ABCA12, Glucosylceramide transporter ABCA12 in Homo sapiens

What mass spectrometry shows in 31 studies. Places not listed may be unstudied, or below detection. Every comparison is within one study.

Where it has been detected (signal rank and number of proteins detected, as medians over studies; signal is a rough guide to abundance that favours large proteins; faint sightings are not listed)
* organotypic epidermis | rank 490 of 6700 (1 study)
* stratum corneum | rank 1200 of 3500 (1 study)
* skin organoid epidermis | rank 2100 of 7100 (1 study)
* thyroid | rank 1200 of 1900 (1 study)
* epidermis of skin equivalent | rank 1700 of 3700 (1 study)
* mesenchymal stem cells | rank 3100 of 6300 (1 study)
* head and neck squamous cell carcinoma tumor | rank 3800 of 9200 (1 study)
* mammary xenograft tumor (Homo sapiens with Mus musculus) | rank 3700 of 8300 (1 study)
* T47D cells | rank 3400 of 6200 (2 studies, 2700 to 4200)
* cardiac organoids | rank 3600 of 6600 (1 study)
* MCF10A cells | rank 4000 of 7300 (3 studies, 2900 to 6400)
* N/TERT-1 keratinocytes | rank 4000 of 6900 (1 study)
* MCF7 cells | rank 4800 of 8200 (4 studies, 2800 to 5300)
* NCI-H660 cells | rank 5300 of 9500 (1 study)
* placenta barrier model | rank 4900 of 7000 (1 study)

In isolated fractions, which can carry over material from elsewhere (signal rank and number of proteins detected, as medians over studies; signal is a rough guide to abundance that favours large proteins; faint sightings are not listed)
* N/TERT keratinocytes, cell surface | rank 620 of 2800 (1 study)

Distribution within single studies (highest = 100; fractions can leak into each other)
* HCC1419 cells 100, MCF7 cells 77, SUM149PT cells 68, BT-20 cells 65, down to CAL-51 cells 45
* MDA-MB-453 cells 100, MDA-MB-468 cells 30, HCC1937 cells 22, SUM185PE cells 22, down to BT-549 cells 15
* Kupffer cells 100, hepatic stellate cells 7

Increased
* bleomycin (60 ug/mL, 72 h) vs DMSO control, in human A549 lung adenocarcinoma cells: 2.7x (n=5)
* lesional vs non-lesional skin of psoriasis patients, in laser-microdissected inner epidermis (excluding stratum corneum) of human skin biopsies: 2.4x (n=8)
* lesional psoriasis skin vs healthy control skin, in laser-microdissected inner epidermis (excluding stratum corneum) of human skin biopsies: 1.8x (n=8)
* day 17 of differentiation vs day 0, in human induced pluripotent stem cells differentiated into keratinocytes in culture: quantified only in Day 17 (n=5)
* passage 0 vs day 17 of differentiation, in human induced pluripotent stem cells differentiated into keratinocytes in culture: 2x (n=5)

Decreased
* 22Rv1 prostate cancer cells vs benign RWPE-1 cells, both in MEM, in human 22Rv1 prostate cancer cells vs human RWPE-1 benign prostate epithelial cells: quantified only in RWPE-1 MEM (n=3)
* iPSC 201B7 vs parental dermal fibroblasts, in human induced pluripotent stem cells 201B7 vs human dermal fibroblasts HDF1388 in culture: quantified only in Fibroblasts (n=3)
* LNCaP prostate cancer cells vs benign RWPE-1 cells, both in MEM, in human LNCaP prostate cancer cells vs human RWPE-1 benign prostate epithelial cells: quantified only in RWPE-1 MEM (n=3)
* compound T (48 h) vs DMSO, in human LNCaP cells: 1.7x (n=3)
* TGF-β1 (10 days) vs untreated, in human MCF10A cells: 1.4x (n=2)
* long-term estrogen-deprived (LTED) vs parental, both serum-starved and unstimulated, in human MCF7 breast cancer cells: quantified only in parental 0 min (n=3)
* tamoxifen-resistant (TAMR) vs parental, both serum-starved and unstimulated, in human MCF7 breast cancer cells: quantified only in parental 0 min (n=3)
* tamoxifen-resistant (TAMR) cells with 4-hydroxytamoxifen vs parental cells in normal medium, in human MCF7 breast cancer cells: quantified only in parental (n=3)
* long-term estrogen deprivation vs parental regular medium, in human MCF7 breast cancer cells: 1.9x (n=3)
* PC3 prostate cancer cells vs benign RWPE-1 cells, both in MEM, in human PC3 prostate cancer cells vs human RWPE-1 benign prostate epithelial cells: quantified only in RWPE-1 MEM (n=3)
* KSFM vs MEM culture medium in RWPE-1 cells, in human RWPE-1 benign prostate epithelial cells: 2.2x (n=3)